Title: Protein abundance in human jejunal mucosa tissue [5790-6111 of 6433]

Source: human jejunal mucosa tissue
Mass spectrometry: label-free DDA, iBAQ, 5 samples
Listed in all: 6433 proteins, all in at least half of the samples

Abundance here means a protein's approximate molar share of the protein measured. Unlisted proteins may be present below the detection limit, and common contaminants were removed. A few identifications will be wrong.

BCAS3 — 0.98 ppm
TAPT1 — 0.98 ppm
MLH1 — 0.98 ppm
ANKHD1 — 0.98 ppm
CDR2 — 0.98 ppm
MTMR12 — 0.97 ppm
BAZ1B — 0.97 ppm
MED24 — 0.97 ppm
ABCB6 — 0.97 ppm
WDR3 — 0.97 ppm
BCL2L14 — 0.97 ppm
LMTK2 — 0.97 ppm
MTA3 — 0.97 ppm
MACF1 — 0.97 ppm
NDC1 — 0.96 ppm
DIP2A — 0.96 ppm
PLTP — 0.96 ppm
SMG9 — 0.96 ppm
TRAPPC10 — 0.96 ppm
NBEAL1 — 0.96 ppm
DDX52 — 0.96 ppm
NOC3L — 0.96 ppm
KIF3B — 0.96 ppm
CXXC1 — 0.96 ppm
Dab2 — 0.96 ppm
Pomgnt1 — 0.96 ppm
OGFOD3 — 0.95 ppm
WDR24 — 0.94 ppm
MPHOSPH8 — 0.94 ppm
ITSN1 — 0.94 ppm
Map3k7 — 0.94 ppm
ADNP — 0.94 ppm
LRRC8D — 0.94 ppm
NCOA7 — 0.94 ppm
PPFIBP1 — 0.93 ppm
LARP1B — 0.93 ppm
ANKRD22 — 0.93 ppm
MDC1 — 0.93 ppm
B4GALT7 — 0.93 ppm
PICK1 — 0.93 ppm
SPTA1 — 0.93 ppm
PGM2L1 — 0.93 ppm
DNTTIP2 — 0.92 ppm
Phf6 — 0.92 ppm
PAM — 0.92 ppm
ZC3H4 — 0.92 ppm
CDC40 — 0.91 ppm
CCNDBP1 — 0.91 ppm
ZNF830 — 0.9 ppm
CUL7 — 0.9 ppm
MAGI1 — 0.9 ppm
OSBPL10 — 0.9 ppm
ARHGEF11 — 0.9 ppm
MPZL1 — 0.89 ppm
EDEM2 — 0.89 ppm
FOSL2 — 0.89 ppm
HAUS8 — 0.89 ppm
EYA3 — 0.89 ppm
YJU2 — 0.88 ppm
SUPT7L — 0.88 ppm
TMEM53 — 0.88 ppm
TSR1 — 0.87 ppm
PPHLN1 — 0.87 ppm
DMD — 0.86 ppm
METTL14 — 0.86 ppm
SMC2 — 0.86 ppm
FANCI — 0.86 ppm
RSF1 — 0.86 ppm
DSG3 — 0.85 ppm
Sbno1 — 0.85 ppm
IL4I1 — 0.85 ppm
NAA35 — 0.85 ppm
MED12 — 0.85 ppm
TRMT6 — 0.84 ppm
PRMT3 — 0.84 ppm
URB2 — 0.84 ppm
CCDC137 — 0.84 ppm
BTNL3 — 0.84 ppm
NUF2 — 0.84 ppm
DGKZ — 0.84 ppm
ZFAND1 — 0.84 ppm
SUZ12 — 0.84 ppm
PON3 — 0.84 ppm
MCM3AP — 0.84 ppm
INTS6 — 0.84 ppm
BLOC1S5 — 0.84 ppm
ITGA7 — 0.83 ppm
NCF2 — 0.83 ppm
BAZ2A — 0.83 ppm
COL4A1 — 0.83 ppm
CLIC6 — 0.83 ppm
LYAR — 0.83 ppm
ANKRD17 — 0.83 ppm
TNS2 — 0.82 ppm
C6 — 0.82 ppm
BIRC2 — 0.82 ppm
UTP4 — 0.82 ppm
ARHGAP26 — 0.82 ppm
CLK1/CLK4 — 0.82 ppm
SAAL1 — 0.82 ppm
WDR75 — 0.82 ppm
RAB34 — 0.81 ppm
ELP5 — 0.81 ppm
ARHGAP44 — 0.81 ppm
SLC16A3 — 0.81 ppm
ERBB3 — 0.81 ppm
PXK — 0.81 ppm
COBLL1 — 0.81 ppm
CXorf38 — 0.81 ppm
UBASH3B — 0.81 ppm
APAF1 — 0.81 ppm
DNAJC16 — 0.81 ppm
PRKCE — 0.81 ppm
RBPMS — 0.8 ppm
ITGB3 — 0.8 ppm
SCARA5 — 0.8 ppm
INTS7 — 0.8 ppm
CLEC4M/CD209 — 0.79 ppm
POLR1A — 0.79 ppm
NF1 — 0.79 ppm
RELL1 — 0.79 ppm
WDR70 — 0.79 ppm
ELMO2 — 0.79 ppm
LTN1 — 0.79 ppm
SVIL — 0.79 ppm
POLR3F — 0.79 ppm
BRD2 — 0.79 ppm
ANKRD52 — 0.79 ppm
MID1 — 0.78 ppm
ORC2 — 0.78 ppm
KIF13A — 0.77 ppm
Adcy6/Adcy5 — 0.77 ppm
SQLE — 0.77 ppm
XXYLT1 — 0.77 ppm
FYN — 0.77 ppm
ANAPC7 — 0.77 ppm
CEMIP2 — 0.77 ppm
RXRA — 0.77 ppm
ALAS1 — 0.76 ppm
ELOA — 0.76 ppm
LRWD1 — 0.76 ppm
MRTFB — 0.76 ppm
DAB2IP — 0.76 ppm
TMEM209 — 0.76 ppm
GNE — 0.76 ppm
PCF11 — 0.75 ppm
INTS8 — 0.75 ppm
PHF3 — 0.75 ppm
N4BP1 — 0.74 ppm
TRIM27 — 0.74 ppm
FOXP1 — 0.74 ppm
UTP14A — 0.74 ppm
KLC2 — 0.73 ppm
NDOR1 — 0.73 ppm
ZNF687 — 0.73 ppm
TANC1 — 0.73 ppm
PPIP5K2 — 0.73 ppm
FAM13A — 0.73 ppm
NFIC — 0.72 ppm
EIF4G3 — 0.72 ppm
BRAP — 0.72 ppm
SCAF11 — 0.72 ppm
CCDC50 — 0.72 ppm
GTPBP10 — 0.72 ppm
ARNT — 0.72 ppm
SLC29A1 — 0.72 ppm
ERO1B — 0.71 ppm
CHEK1 — 0.71 ppm
SEL1L3 — 0.71 ppm
PPP4R3B — 0.71 ppm
MED17 — 0.71 ppm
RNFT1 — 0.71 ppm
KCTD21 — 0.71 ppm
HDAC2 — 0.71 ppm
GBP3 — 0.71 ppm
Nr2f2/Nr2f1 — 0.71 ppm
CAB39L — 0.7 ppm
HDAC4 — 0.7 ppm
KATNB1 — 0.7 ppm
DUS1L — 0.7 ppm
Rc3h1 — 0.7 ppm
ZMYM3 — 0.7 ppm
ORMDL1 — 0.7 ppm
COX18 — 0.7 ppm
POMGNT2 — 0.69 ppm
GAN — 0.69 ppm
TMEM92 — 0.69 ppm
GPAT4 — 0.69 ppm
DVL1 — 0.69 ppm
TRUB1 — 0.69 ppm
ARHGAP5 — 0.69 ppm
ZNF148 — 0.69 ppm
RIN2 — 0.69 ppm
Tmem143 — 0.68 ppm
CDK13 — 0.68 ppm
PTEN — 0.68 ppm
FAT1 — 0.68 ppm
ZNG1A/ZNG1B/ZNG1E/… — 0.68 ppm
SDAD1 — 0.68 ppm
BEND7 — 0.67 ppm
RPUSD2 — 0.67 ppm
VAV1 — 0.67 ppm
RANBP6 — 0.67 ppm
CARD10 — 0.67 ppm
LUC7L — 0.67 ppm
SRBD1 — 0.67 ppm
NCAPD2 — 0.67 ppm
DUOX2 — 0.67 ppm
OXR1 — 0.67 ppm
TTI1 — 0.66 ppm
NBN — 0.66 ppm
CDK9 — 0.66 ppm
SRCAP — 0.66 ppm
JAK1 — 0.66 ppm
CWF19L1 — 0.66 ppm
PIK3C3 — 0.66 ppm
IP6K1 — 0.66 ppm
SYNJ2 — 0.66 ppm
KDM5C — 0.65 ppm
USP48 — 0.65 ppm
PHRF1 — 0.65 ppm
CADPS — 0.65 ppm
BNIP5 — 0.65 ppm
MGAT4A — 0.65 ppm
MIER1 — 0.65 ppm
BLM — 0.65 ppm
POM121 — 0.65 ppm
PLXNB1 — 0.65 ppm
C1D — 0.64 ppm
ZNF330 — 0.64 ppm
DMAP1 — 0.64 ppm
PDZD8 — 0.63 ppm
AKAP13 — 0.63 ppm
PTPN12 — 0.63 ppm
ZER1 — 0.63 ppm
PPIL2 — 0.63 ppm
DENND1A — 0.63 ppm
LIN9 — 0.63 ppm
ERCC5 — 0.63 ppm
RNF214 — 0.62 ppm
CDR2L — 0.62 ppm
INAVA — 0.62 ppm
RASA4B/RASA4 — 0.62 ppm
PHACTR2 — 0.62 ppm
CEP170B — 0.62 ppm
Wwp1 — 0.62 ppm
ARHGAP25 — 0.61 ppm
SMG1 — 0.61 ppm
ABCC4 — 0.61 ppm
INTS2 — 0.61 ppm
PEAK1 — 0.61 ppm
TACC1 — 0.61 ppm
VPS13D — 0.61 ppm
ZC3H7B — 0.61 ppm
FBXO44 — 0.61 ppm
TMTC4 — 0.61 ppm
GGA3 — 0.61 ppm
SH3RF1 — 0.61 ppm
SGSM3 — 0.6 ppm
TRIM33 — 0.6 ppm
PSME3IP1 — 0.6 ppm
ORC3 — 0.6 ppm
GALNT10 — 0.6 ppm
NOSTRIN — 0.6 ppm
NMT2 — 0.6 ppm
ADAM9 — 0.6 ppm
RFC1 — 0.6 ppm
PIP5K1B — 0.6 ppm
CDC23 — 0.59 ppm
MTMR10 — 0.59 ppm
DCP1B — 0.59 ppm
CDK12 — 0.59 ppm
NOP14 — 0.59 ppm
PRIM2 — 0.59 ppm
DHX37 — 0.59 ppm
CYP4V2 — 0.59 ppm
BRD7 — 0.59 ppm
TTC4 — 0.58 ppm
WDR74 — 0.58 ppm
SAMD9 — 0.58 ppm
CHL1 — 0.58 ppm
KIAA1143 — 0.58 ppm
REL — 0.58 ppm
URGCP — 0.58 ppm
MGRN1 — 0.57 ppm
POLB — 0.57 ppm
PLEKHG3 — 0.57 ppm
FYB1 — 0.57 ppm
CASKIN2 — 0.57 ppm
MMP14 — 0.57 ppm
CWC22 — 0.56 ppm
USP43 — 0.56 ppm
ABT1 — 0.56 ppm
PDE8A — 0.56 ppm
GLCE — 0.56 ppm
IRAG1 — 0.56 ppm
TRRAP — 0.55 ppm
ARHGEF40 — 0.55 ppm
ITPR1 — 0.55 ppm
Rbm15b — 0.55 ppm
MARK3 — 0.55 ppm
MAP2K7 — 0.55 ppm
DST — 0.55 ppm
ITSN2 — 0.54 ppm
DIPK1A — 0.54 ppm
ATG2B — 0.54 ppm
ITGA9 — 0.54 ppm
SMYD3 — 0.54 ppm
GFM2 — 0.54 ppm
MMTAG2 — 0.54 ppm
VRK2 — 0.54 ppm
MX2 — 0.54 ppm
PIK3CD — 0.54 ppm
PRCP — 0.54 ppm
TESK2 — 0.54 ppm
ZGPAT — 0.53 ppm
RBM28 — 0.53 ppm
CASZ1 — 0.53 ppm
PTK7 — 0.53 ppm
SRPK2 — 0.53 ppm
AKR1C4 — 0.53 ppm
PSME4 — 0.53 ppm